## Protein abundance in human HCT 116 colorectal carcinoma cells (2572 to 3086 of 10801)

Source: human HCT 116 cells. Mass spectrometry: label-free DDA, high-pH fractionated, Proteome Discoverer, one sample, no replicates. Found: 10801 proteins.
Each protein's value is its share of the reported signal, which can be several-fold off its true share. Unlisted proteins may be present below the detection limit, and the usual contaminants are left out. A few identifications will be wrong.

| rank | gene | protein id | abundance (ppm) |
| --- | --- | --- | --- |
| 2572 | TIMM13 | Q9Y5L4 | 53 |
| 2573 | RBM5 | P52756 | 53 |
| 2574 | RBM4 | Q9BWF3 | 53 |
| 2575 | RTCA | O00442 | 53 |
| 2576 | TSPYL1 | Q9H0U9 | 53 |
| 2577 | ZFAND1 | Q8TCF1 | 53 |
| 2578 | GAMT | Q14353 | 53 |
| 2579 | CFL2 | Q9Y281 | 53 |
| 2580 | INTS13 | Q9NVM9 | 53 |
| 2581 | SUGP1 | Q8IWZ8 | 53 |
| 2582 | ZC3H13 | Q5T200 | 53 |
| 2583 | AP1M1 | Q9BXS5 | 53 |
| 2584 | INTS4 | Q96HW7 | 53 |
| 2585 | BAX | Q07812 | 53 |
| 2586 | APPL1 | Q9UKG1 | 53 |
| 2587 | AUP1 | Q9Y679 | 53 |
| 2588 | EIF1AX | P47813 | 53 |
| 2589 | RNF126 | Q9BV68 | 53 |
| 2590 | LACTB2 | Q53H82 | 52 |
| 2591 | P4HA2 | O15460 | 52 |
| 2592 | MYCBP2 | O75592 | 52 |
| 2593 | ADPRS | Q9NX46 | 52 |
| 2594 | BRK1 | Q8WUW1 | 52 |
| 2595 | FRG1 | Q14331 | 52 |
| 2596 | RNGTT | O60942 | 52 |
| 2597 | OTUD6B | Q8N6M0 | 52 |
| 2598 | CHD8 | Q9HCK8 | 52 |
| 2599 | RCN2 | Q14257 | 52 |
| 2600 | COG5 | Q9UP83 | 52 |
| 2601 | SEC62 | Q99442 | 52 |
| 2602 | TMEM209 | Q96SK2 | 52 |
| 2603 | VAC14 | Q08AM6 | 52 |
| 2604 | IMP3 | Q9NV31 | 52 |
| 2605 | WASF2 | Q9Y6W5 | 52 |
| 2606 | PLCG1 | P19174 | 52 |
| 2607 | MID1 | O15344 | 52 |
| 2608 | CHAF1A | Q13111 | 52 |
| 2609 | TCF20 | Q9UGU0 | 52 |
| 2610 | STAG2 | Q8N3U4 | 52 |
| 2611 | ARPC1A | Q92747 | 52 |
| 2612 | FRYL | O94915 | 52 |
| 2613 | FKBP9 | O95302 | 52 |
| 2614 | KPNA4 | O00629 | 52 |
| 2615 | NDUFA13 | Q9P0J0 | 52 |
| 2616 | SF3B6 | Q9Y3B4 | 52 |
| 2617 | HDDC2 | Q7Z4H3 | 52 |
| 2618 | JMJD1C | Q15652 | 52 |
| 2619 | BROX | Q5VW32 | 52 |
| 2620 | SH3GLB2 | Q9NR46 | 52 |
| 2621 | KLHDC4 | Q8TBB5 | 52 |
| 2622 | EEF2K | O00418 | 51 |
| 2623 | NPC2 | P61916 | 51 |
| 2624 | ARPC5L | Q9BPX5 | 51 |
| 2625 | EXOSC4 | Q9NPD3 | 51 |
| 2626 | CWC22 | Q9HCG8 | 51 |
| 2627 | NDUFB11 | Q9NX14 | 51 |
| 2628 | SYNGR2 | O43760 | 51 |
| 2629 | HTATIP2 | Q9BUP3 | 51 |
| 2630 | RNF214 | Q8ND24 | 51 |
| 2631 | LRSAM1 | Q6UWE0 | 51 |
| 2632 | SH3BGRL3 | Q9H299 | 51 |
| 2633 | PRRC1 | Q96M27 | 51 |
| 2634 | CTSA | P10619 | 51 |
| 2635 | WAC | Q9BTA9 | 51 |
| 2636 | ANKS1A | Q92625 | 51 |
| 2637 | GPX1 | P07203 | 51 |
| 2638 | WDR82 | Q6UXN9 | 51 |
| 2639 | HERC1 | Q15751 | 51 |
| 2640 | MRPL18 | Q9H0U6 | 51 |
| 2641 | CROCC | Q5TZA2 | 51 |
| 2642 | EHHADH | Q08426 | 51 |
| 2643 | EHMT1 | Q9H9B1 | 51 |
| 2644 | RPRD1A | Q96P16 | 51 |
| 2645 | UBLCP1 | Q8WVY7 | 51 |
| 2646 | CLTB | P09497 | 51 |
| 2647 | POLR3B | Q9NW08 | 51 |
| 2648 | PALM2AKAP2 | Q9Y2D5 | 51 |
| 2649 | RAD23A | P54725 | 51 |
| 2650 | PHC2 | Q8IXK0 | 51 |
| 2651 | TRMT5 | Q32P41 | 51 |
| 2652 | DBI | P07108 | 51 |
| 2653 | CHMP5 | Q9NZZ3 | 51 |
| 2654 | CDK12 | Q9NYV4 | 51 |
| 2655 | DSC2 | Q02487 | 51 |
| 2656 | EDRF1 | Q3B7T1 | 51 |
| 2657 | CDCA7L | Q96GN5 | 51 |
| 2658 | IRF2BPL | Q9H1B7 | 51 |
| 2659 | CDCA8 | Q53HL2 | 51 |
| 2660 | STRBP | Q96SI9 | 51 |
| 2661 | POLR2C | P19387 | 51 |
| 2662 | LAMTOR1 | Q6IAA8 | 51 |
| 2663 | NFS1 | Q9Y697 | 51 |
| 2664 | CAB39 | Q9Y376 | 51 |
| 2665 | NSD2 | O96028 | 51 |
| 2666 | ATP6V0A1 | Q93050 | 51 |
| 2667 | LUC7L | Q9NQ29 | 51 |
| 2668 | UBR2 | Q8IWV8 | 51 |
| 2669 | MRPL46 | Q9H2W6 | 51 |
| 2670 | TMTC3 | Q6ZXV5 | 51 |
| 2671 | SF3B5 | Q9BWJ5 | 51 |
| 2672 | EVPL | Q92817 | 51 |
| 2673 | MICAL3 | Q7RTP6 | 51 |
| 2674 | TIMELESS | Q9UNS1 | 51 |
| 2675 | PCCA | P05165 | 51 |
| 2676 | FAM91A1 | Q658Y4 | 50 |
| 2677 | FTH1 | P02794 | 50 |
| 2678 | EXOSC5 | Q9NQT4 | 50 |
| 2679 | RABGGTB | P53611 | 50 |
| 2680 | XPNPEP3 | Q9NQH7 | 50 |
| 2681 | IRF2BP1 | Q8IU81 | 50 |
| 2682 | UBE2V2 | Q15819 | 50 |
| 2683 | GCSH | P23434 | 50 |
| 2684 | NBAS | A2RRP1 | 50 |
| 2685 | GNS | P15586 | 50 |
| 2686 | CERCAM | Q5T4B2 | 50 |
| 2687 | AAK1 | Q2M2I8 | 50 |
| 2688 | NDRG3 | Q9UGV2 | 50 |
| 2689 | VPS28 | Q9UK41 | 50 |
| 2690 | RHEB | Q15382 | 50 |
| 2691 | MET | P08581 | 50 |
| 2692 | SLX9 | Q9NSI2 | 50 |
| 2693 | THOC6 | Q86W42 | 50 |
| 2694 | SETD2 | Q9BYW2 | 50 |
| 2695 | CDK5RAP3 | Q96JB5 | 50 |
| 2696 | GPATCH8 | Q9UKJ3 | 50 |
| 2697 | ANKFY1 | Q9P2R3 | 50 |
| 2698 | THOC5 | Q13769 | 50 |
| 2699 | RAB6A | P20340 | 50 |
| 2700 | SUMF2 | Q8NBJ7 | 50 |
| 2701 | CERT1 | Q9Y5P4 | 50 |
| 2702 | LYPLA1 | O75608 | 50 |
| 2703 | SH3PXD2B | A1X283 | 50 |
| 2704 | ATG3 | Q9NT62 | 50 |
| 2705 | PML | P29590 | 50 |
| 2706 | LIMD1 | Q9UGP4 | 49 |
| 2707 | NDUFAB1 | O14561 | 49 |
| 2708 | PPP3R1 | P63098 | 49 |
| 2709 | KIF13A | Q9H1H9 | 49 |
| 2710 | ZNF787 | Q6DD87 | 49 |
| 2711 | BUB1B | O60566 | 49 |
| 2712 | GADD45GIP1 | Q8TAE8 | 49 |
| 2713 | PPM1B | O75688 | 49 |
| 2714 | SEL1L | Q9UBV2 | 49 |
| 2715 | RBPJ | Q06330 | 49 |
| 2716 | PLCH1 | Q4KWH8 | 49 |
| 2717 | ZNF185 | O15231 | 49 |
| 2718 | ISG20L2 | Q9H9L3 | 49 |
| 2719 | PPP6R1 | Q9UPN7 | 49 |
| 2720 | GMPPA | Q96IJ6 | 49 |
| 2721 | PRMT3 | O60678 | 49 |
| 2722 | PPIL2 | Q13356 | 49 |
| 2723 | ZBTB10 | Q96DT7 | 49 |
| 2724 | MRPL44 | Q9H9J2 | 49 |
| 2725 | WRAP53 | Q9BUR4 | 49 |
| 2726 | TAF4 | O00268 | 49 |
| 2727 | CISD1 | Q9NZ45 | 49 |
| 2728 | MRPL53 | Q96EL3 | 49 |
| 2729 | MAST2 | Q6P0Q8 | 49 |
| 2730 | NUDT1 | P36639 | 49 |
| 2731 | BCS1L | Q9Y276 | 49 |
| 2732 | ELL | P55199 | 48 |
| 2733 | PDCL3 | Q9H2J4 | 48 |
| 2734 | PCF11 | O94913 | 48 |
| 2735 | MARK2 | Q7KZI7 | 48 |
| 2736 | OSTF1 | Q92882 | 48 |
| 2737 | ECD | O95905 | 48 |
| 2738 | VAV2 | P52735 | 48 |
| 2739 | ARHGEF12 | Q9NZN5 | 48 |
| 2740 | PRPF39 | Q86UA1 | 48 |
| 2741 | ARHGEF7 | Q14155 | 48 |
| 2742 | COIL | P38432 | 48 |
| 2743 | HOOK3 | Q86VS8 | 48 |
| 2744 | MRPS5 | P82675 | 48 |
| 2745 | SARG | Q9BW04 | 48 |
| 2746 | PPP4R3A | Q6IN85 | 48 |
| 2747 | WNK1 | Q9H4A3 | 48 |
| 2748 | PPP1R2 | P41236 | 48 |
| 2749 | ENY2 | Q9NPA8 | 48 |
| 2750 | TFB1M | Q8WVM0 | 48 |
| 2751 | CASC3 | O15234 | 48 |
| 2752 | BRD8 | Q9H0E9 | 48 |
| 2753 | CEP350 | Q5VT06 | 48 |
| 2754 | TAB1 | Q15750 | 48 |
| 2755 | GTSE1 | Q9NYZ3 | 48 |
| 2756 | PSMG2 | Q969U7 | 48 |
| 2757 | COG7 | P83436 | 48 |
| 2758 | MRPS10 | P82664 | 48 |
| 2759 | SMYD5 | Q6GMV2 | 48 |
| 2760 | RABGAP1 | Q9Y3P9 | 48 |
| 2761 | SDF2L1 | Q9HCN8 | 48 |
| 2762 | BUB1 | O43683 | 48 |
| 2763 | APP | P05067 | 48 |
| 2764 | RBM27 | Q9P2N5 | 47 |
| 2765 | THOC7 | Q6I9Y2 | 47 |
| 2766 | SACM1L | Q9NTJ5 | 47 |
| 2767 | EMC8 | O43402 | 47 |
| 2768 | ANKMY2 | Q8IV38 | 47 |
| 2769 | IWS1 | Q96ST2 | 47 |
| 2770 | MRTFB | Q9ULH7 | 47 |
| 2771 | SMG9 | Q9H0W8 | 47 |
| 2772 | CHMP4A | Q9BY43 | 47 |
| 2773 | SLBP | Q14493 | 47 |
| 2774 | TEX10 | Q9NXF1 | 47 |
| 2775 | UBR7 | Q8N806 | 47 |
| 2776 | ABT1 | Q9ULW3 | 47 |
| 2777 | NDUFAF2 | Q8N183 | 47 |
| 2778 | FMR1 | Q06787 | 47 |
| 2779 | PPM1A | P35813 | 47 |
| 2780 | NUBP1 | P53384 | 47 |
| 2781 | FLOT2 | Q14254 | 47 |
| 2782 | CASP7 | P55210 | 47 |
| 2783 | PPT1 | P50897 | 47 |
| 2784 | ABCC4 | O15439 | 47 |
| 2785 | NOTCH2 | Q04721 | 47 |
| 2786 | MRM3 | Q9HC36 | 47 |
| 2787 | TRIO | O75962 | 47 |
| 2788 | USP16 | Q9Y5T5 | 47 |
| 2789 | EXOC4 | Q96A65 | 47 |
| 2790 | DOCK5 | Q9H7D0 | 47 |
| 2791 | C2CD5 | Q86YS7 | 46 |
| 2792 | BOD1L1 | Q8NFC6 | 46 |
| 2793 | OSTC | Q9NRP0 | 46 |
| 2794 | FN3KRP | Q9HA64 | 46 |
| 2795 | ACSF3 | Q4G176 | 46 |
| 2796 | DHFR | P00374 | 46 |
| 2797 | HSF1 | Q00613 | 46 |
| 2798 | WDR26 | Q9H7D7 | 46 |
| 2799 | KDM4A | O75164 | 46 |
| 2800 | XRN1 | Q8IZH2 | 46 |
| 2801 | POLR3C | Q9BUI4 | 46 |
| 2802 | PTPN12 | Q05209 | 46 |
| 2803 | HSD17B11 | Q8NBQ5 | 46 |
| 2804 | ATP2C1 | P98194 | 46 |
| 2805 | EFL1 | Q7Z2Z2 | 46 |
| 2806 | GALNT2 | Q10471 | 46 |
| 2807 | CDC34 | P49427 | 46 |
| 2808 | BUD13 | Q9BRD0 | 46 |
| 2809 | MAOB | P27338 | 46 |
| 2810 | GRIPAP1 | Q4V328 | 46 |
| 2811 | DHX35 | Q9H5Z1 | 46 |
| 2812 | WDR48 | Q8TAF3 | 46 |
| 2813 | PPP3CC | P48454 | 46 |
| 2814 | CMAS | Q8NFW8 | 46 |
| 2815 | MRPS16 | Q9Y3D3 | 46 |
| 2816 | NDUFA6 | P56556 | 46 |
| 2817 | MCM3AP | O60318 | 46 |
| 2818 | SLC25A12 | O75746 | 46 |
| 2819 | SCD | O00767 | 46 |
| 2820 | ARID2 | Q68CP9 | 46 |
| 2821 | MKLN1 | Q9UL63 | 46 |
| 2822 | MFN2 | O95140 | 46 |
| 2823 | QSOX2 | Q6ZRP7 | 46 |
| 2824 | TMF1 | P82094 | 46 |
| 2825 | DHX36 | Q9H2U1 | 46 |
| 2826 | PHLDB1 | Q86UU1 | 46 |
| 2827 | TRIM56 | Q9BRZ2 | 46 |
| 2828 | SLC1A4 | P43007 | 46 |
| 2829 | MAPK14 | Q16539 | 46 |
| 2830 | DMAP1 | Q9NPF5 | 46 |
| 2831 | SPCS1 | Q9Y6A9 | 46 |
| 2832 | ATP2B1 | P20020 | 46 |
| 2833 | BLM | P54132 | 46 |
| 2834 | DICER1 | Q9UPY3 | 46 |
| 2835 | PCNT | O95613 | 45 |
| 2836 | SETDB1 | Q15047 | 45 |
| 2837 | METTL16 | Q86W50 | 45 |
| 2838 | GGA1 | Q9UJY5 | 45 |
| 2839 | FKBP15 | Q5T1M5 | 45 |
| 2840 | FNDC3B | Q53EP0 | 45 |
| 2841 | NOA1 | Q8NC60 | 45 |
| 2842 | RIOK2 | Q9BVS4 | 45 |
| 2843 | AAR2 | Q9Y312 | 45 |
| 2844 | C8orf33 | Q9H7E9 | 45 |
| 2845 | CTSZ | Q9UBR2 | 45 |
| 2846 | MTIF2 | P46199 | 45 |
| 2847 | NUDCD3 | Q8IVD9 | 45 |
| 2848 | RHPN2 | Q8IUC4 | 45 |
| 2849 | SURF6 | O75683 | 45 |
| 2850 | NECAP1 | Q8NC96 | 45 |
| 2851 | SPINT1 | O43278 | 45 |
| 2852 | FAHD1 | Q6P587 | 45 |
| 2853 | ZFYVE16 | Q7Z3T8 | 45 |
| 2854 | SNX27 | Q96L92 | 45 |
| 2855 | COPS7B | Q9H9Q2 | 45 |
| 2856 | ERMP1 | Q7Z2K6 | 45 |
| 2857 | PLEKHA5 | Q9HAU0 | 45 |
| 2858 | ATP6V1H | Q9UI12 | 45 |
| 2859 | DENND4C | Q5VZ89 | 45 |
| 2860 | TRMT1L | Q7Z2T5 | 45 |
| 2861 | IKBKG | Q9Y6K9 | 45 |
| 2862 | MRPS26 | Q9BYN8 | 45 |
| 2863 | RAB8A | P61006 | 45 |
| 2864 | GABARAPL2 | P60520 | 45 |
| 2865 | COPS8 | Q99627 | 45 |
| 2866 | INTS14 | Q96SY0 | 45 |
| 2867 | CRYBG1 | Q9Y4K1 | 45 |
| 2868 | LRWD1 | Q9UFC0 | 45 |
| 2869 | PEX5 | P50542 | 45 |
| 2870 | LSS | P48449 | 44 |
| 2871 | OCRL | Q01968 | 44 |
| 2872 | ATP6V1E1 | P36543 | 44 |
| 2873 | TRIP4 | Q15650 | 44 |
| 2874 | HNRNPH2 | P55795 | 44 |
| 2875 | TBCC | Q15814 | 44 |
| 2876 | RABEP1 | Q15276 | 44 |
| 2877 | RAB4B | P61018 | 44 |
| 2878 | KPNA1 | P52294 | 44 |
| 2879 | NACC1 | Q96RE7 | 44 |
| 2880 | CFAP20 | Q9Y6A4 | 44 |
| 2881 | DAG1 | Q14118 | 44 |
| 2882 | MED15 | Q96RN5 | 44 |
| 2883 | SLC38A2 | Q96QD8 | 44 |
| 2884 | PAFAH1B2 | P68402 | 44 |
| 2885 | CCDC91 | Q7Z6B0 | 44 |
| 2886 | FN1 | P02751 | 44 |
| 2887 | EXOC8 | Q8IYI6 | 44 |
| 2888 | CIAO2B | Q9Y3D0 | 44 |
| 2889 | POLB | P06746 | 44 |
| 2890 | CPS1 | P31327 | 44 |
| 2891 | EPHB4 | P54760 | 44 |
| 2892 | EPB41L1 | Q9H4G0 | 44 |
| 2893 | RPP38 | P78345 | 44 |
| 2894 | SH2D4A | Q9H788 | 44 |
| 2895 | YTHDC1 | Q96MU7 | 44 |
| 2896 | ARPC5 | O15511 | 44 |
| 2897 | BUD23 | O43709 | 44 |
| 2898 | TPP1 | O14773 | 44 |
| 2899 | DDX28 | Q9NUL7 | 44 |
| 2900 | SBF1 | O95248 | 44 |
| 2901 | SLC4A2 | P04920 | 44 |
| 2902 | AVL9 | Q8NBF6 | 44 |
| 2903 | UBL5 | Q9BZL1 | 44 |
| 2904 | TRAPPC8 | Q9Y2L5 | 44 |
| 2905 | PDCD10 | Q9BUL8 | 44 |
| 2906 | MAP7D1 | Q3KQU3 | 44 |
| 2907 | PDCD2L | Q9BRP1 | 43 |
| 2908 | PICALM | Q13492 | 43 |
| 2909 | RNF123 | Q5XPI4 | 43 |
| 2910 | COQ8A | Q8NI60 | 43 |
| 2911 | AIFM2 | Q9BRQ8 | 43 |
| 2912 | DPH7 | Q9BTV6 | 43 |
| 2913 | SNAP23 | O00161 | 43 |
| 2914 | RSBN1L | Q6PCB5 | 43 |
| 2915 | SRA1 | Q9HD15 | 43 |
| 2916 | RAI1 | Q7Z5J4 | 43 |
| 2917 | NDUFB7 | P17568 | 43 |
| 2918 | PDXP | Q96GD0 | 43 |
| 2919 | KAT7 | O95251 | 43 |
| 2920 | RAP1B | P61224 | 43 |
| 2921 | SCARB1 | Q8WTV0 | 43 |
| 2922 | CBX5 | P45973 | 43 |
| 2923 | NCAPG2 | Q86XI2 | 43 |
| 2924 | MRPL20 | Q9BYC9 | 43 |
| 2925 | TAF2 | Q6P1X5 | 43 |
| 2926 | SKIC3 | Q6PGP7 | 43 |
| 2927 | TNRC6B | Q9UPQ9 | 43 |
| 2928 | GPRC5A | Q8NFJ5 | 43 |
| 2929 | USP47 | Q96K76 | 43 |
| 2930 | NES | P48681 | 43 |
| 2931 | WTAP | Q15007 | 43 |
| 2932 | CABIN1 | Q9Y6J0 | 43 |
| 2933 | DOCK9 | Q9BZ29 | 43 |
| 2934 | ENPP1 | P22413 | 43 |
| 2935 | ORC2 | Q13416 | 43 |
| 2936 | DNAJC21 | Q5F1R6 | 43 |
| 2937 | RPUSD3 | Q6P087 | 43 |
| 2938 | NAPG | Q99747 | 43 |
| 2939 | PNPLA6 | Q8IY17 | 42 |
| 2940 | POLR2H | P52434 | 42 |
| 2941 | SETD7 | Q8WTS6 | 42 |
| 2942 | MNAT1 | P51948 | 42 |
| 2943 | SYNRG | Q9UMZ2 | 42 |
| 2944 | CBFB | Q13951 | 42 |
| 2945 | MRPS15 | P82914 | 42 |
| 2946 | INTS10 | Q9NVR2 | 42 |
| 2947 | VPS51 | Q9UID3 | 42 |
| 2948 | NEDD4L | Q96PU5 | 42 |
| 2949 | LAMP2 | P13473 | 42 |
| 2950 | NFRKB | Q6P4R8 | 42 |
| 2951 | QTRT1 | Q9BXR0 | 42 |
| 2952 | UFC1 | Q9Y3C8 | 42 |
| 2953 | NAPA | P54920 | 42 |
| 2954 | PHRF1 | Q9P1Y6 | 42 |
| 2955 | ABI1 | Q8IZP0 | 42 |
| 2956 | XPO4 | Q9C0E2 | 42 |
| 2957 | AFTPH | Q6ULP2 | 42 |
| 2958 | PLP2 | Q04941 | 42 |
| 2959 | BRCC3 | P46736 | 42 |
| 2960 | TTI1 | O43156 | 42 |
| 2961 | COG2 | Q14746 | 42 |
| 2962 | PTCD1 | O75127 | 42 |
| 2963 | ZMYM2 | Q9UBW7 | 42 |
| 2964 | DUS2 | Q9NX74 | 42 |
| 2965 | NUDT9 | Q9BW91 | 42 |
| 2966 | NPTN | Q9Y639 | 42 |
| 2967 | CFDP1 | Q9UEE9 | 42 |
| 2968 | KIF1C | O43896 | 42 |
| 2969 | LZIC | Q8WZA0 | 42 |
| 2970 | ABRAXAS2 | Q15018 | 42 |
| 2971 | KCNAB2 | Q13303 | 42 |
| 2972 | POLR2D | O15514 | 42 |
| 2973 | CHID1 | Q9BWS9 | 42 |
| 2974 | PPIP5K2 | O43314 | 42 |
| 2975 | OTUD4 | Q01804 | 41 |
| 2976 | USP48 | Q86UV5 | 41 |
| 2977 | RIPOR1 | Q6ZS17 | 41 |
| 2978 | UBR1 | Q8IWV7 | 41 |
| 2979 | TRAM1 | Q15629 | 41 |
| 2980 | PRKD2 | Q9BZL6 | 41 |
| 2981 | KLHDC3 | Q9BQ90 | 41 |
| 2982 | CHLSN | Q9BRJ6 | 41 |
| 2983 | FBXL18 | Q96ME1 | 41 |
| 2984 | POLR1D | P0DPB6 | 41 |
| 2985 | CHMP1A | Q9HD42 | 41 |
| 2986 | MRPL22 | Q9NWU5 | 41 |
| 2987 | FBXO22 | Q8NEZ5 | 41 |
| 2988 | MAP7 | Q14244 | 41 |
| 2989 | CASP8 | Q14790 | 41 |
| 2990 | ISY1 | Q9ULR0 | 41 |
| 2991 | NOL9 | Q5SY16 | 41 |
| 2992 | TRIM16 | O95361 | 41 |
| 2993 | ARMC8 | Q8IUR7 | 41 |
| 2994 | FIBP | O43427 | 41 |
| 2995 | PGRMC2 | O15173 | 41 |
| 2996 | PFKFB2 | O60825 | 41 |
| 2997 | GPR89B | P0CG08 | 41 |
| 2998 | ANAPC2 | Q9UJX6 | 41 |
| 2999 | RIPK1 | Q13546 | 41 |
| 3000 | DCBLD2 | Q96PD2 | 41 |
| 3001 | RIN1 | Q13671 | 41 |
| 3002 | BCAR3 | O75815 | 41 |
| 3003 | PARVA | Q9NVD7 | 41 |
| 3004 | DIAPH3 | Q9NSV4 | 41 |
| 3005 | ASPSCR1 | Q9BZE9 | 41 |
| 3006 | PARG | Q86W56 | 41 |
| 3007 | PEX6 | Q13608 | 41 |
| 3008 | NOVA2 | Q9UNW9 | 41 |
| 3009 | PAK1 | Q13153 | 41 |
| 3010 | METTL1 | Q9UBP6 | 41 |
| 3011 | CD59 | P13987 | 41 |
| 3012 | CBX8 | Q9HC52 | 41 |
| 3013 | PI4KA | P42356 | 41 |
| 3014 | TTC27 | Q6P3X3 | 41 |
| 3015 | PPP4R1 | Q8TF05 | 41 |
| 3016 | ARL1 | P40616 | 41 |
| 3017 | CCNH | P51946 | 41 |
| 3018 | MED17 | Q9NVC6 | 41 |
| 3019 | RBBP5 | Q15291 | 41 |
| 3020 | TMA7 | Q9Y2S6 | 41 |
| 3021 | VANGL1 | Q8TAA9 | 41 |
| 3022 | SMC5 | Q8IY18 | 41 |
| 3023 | HAUS1 | Q96CS2 | 41 |
| 3024 | UCKL1 | Q9NWZ5 | 41 |
| 3025 | EIF1AD | Q8N9N8 | 41 |
| 3026 | THG1L | Q9NWX6 | 41 |
| 3027 | PPP1CC | P36873 | 41 |
| 3028 | NT5C3A | Q9H0P0 | 41 |
| 3029 | FOXRED1 | Q96CU9 | 41 |
| 3030 | MKRN2 | Q9H000 | 41 |
| 3031 | CHMP2A | O43633 | 41 |
| 3032 | DENR | O43583 | 40 |
| 3033 | HPF1 | Q9NWY4 | 40 |
| 3034 | RDH13 | Q8NBN7 | 40 |
| 3035 | ATG4B | Q9Y4P1 | 40 |
| 3036 | KDM5C | P41229 | 40 |
| 3037 | ARFIP2 | P53365 | 40 |
| 3038 | ALG1 | Q9BT22 | 40 |
| 3039 | ZNF574 | Q6ZN55 | 40 |
| 3040 | RABL6 | Q3YEC7 | 40 |
| 3041 | ARMC9 | Q7Z3E5 | 40 |
| 3042 | PACS1 | Q6VY07 | 40 |
| 3043 | ESPL1 | Q14674 | 40 |
| 3044 | TOR1AIP2 | Q8NFQ8 | 40 |
| 3045 | RAC2 | P15153 | 40 |
| 3046 | UTP3 | Q9NQZ2 | 40 |
| 3047 | MRPL41 | Q8IXM3 | 40 |
| 3048 | PYM1 | Q9BRP8 | 40 |
| 3049 | IRGQ | Q8WZA9 | 40 |
| 3050 | NUSAP1 | Q9BXS6 | 40 |
| 3051 | P3H1 | Q32P28 | 40 |
| 3052 | RBM33 | Q96EV2 | 40 |
| 3053 | CNOT2 | Q9NZN8 | 40 |
| 3054 | TACC2 | O95359 | 40 |
| 3055 | S100A14 | Q9HCY8 | 40 |
| 3056 | SLAIN2 | Q9P270 | 40 |
| 3057 | ENOPH1 | Q9UHY7 | 40 |
| 3058 | CD2BP2 | O95400 | 40 |
| 3059 | INTS6 | Q9UL03 | 40 |
| 3060 | KMT2D | O14686 | 40 |
| 3061 | KLC3 | Q6P597 | 40 |
| 3062 | MON2 | Q7Z3U7 | 40 |
| 3063 | POLD2 | P49005 | 40 |
| 3064 | TRNT1 | Q96Q11 | 40 |
| 3065 | DOCK1 | Q14185 | 40 |
| 3066 | MRPL48 | Q96GC5 | 40 |
| 3067 | NAA35 | Q5VZE5 | 40 |
| 3068 | PINX1 | Q96BK5 | 40 |
| 3069 | FSAF1 | Q8NDD1 | 40 |
| 3070 | MRPS25 | P82663 | 40 |
| 3071 | DHCR7 | Q9UBM7 | 40 |
| 3072 | CCDC22 | O60826 | 40 |
| 3073 | GDAP1 | Q8TB36 | 40 |
| 3074 | AARS2 | Q5JTZ9 | 40 |
| 3075 | FUCA2 | Q9BTY2 | 39 |
| 3076 | ZMYM3 | Q14202 | 39 |
| 3077 | MRPL28 | Q13084 | 39 |
| 3078 | PAK1IP1 | Q9NWT1 | 39 |
| 3079 | DUSP3 | P51452 | 39 |
| 3080 | UBQLN4 | Q9NRR5 | 39 |
| 3081 | GNE | Q9Y223 | 39 |
| 3082 | APIP | Q96GX9 | 39 |
| 3083 | GABPA | Q06546 | 39 |
| 3084 | ALDH16A1 | Q8IZ83 | 39 |
| 3085 | MBD3 | O95983 | 39 |
| 3086 | GNPAT | O15228 | 39 |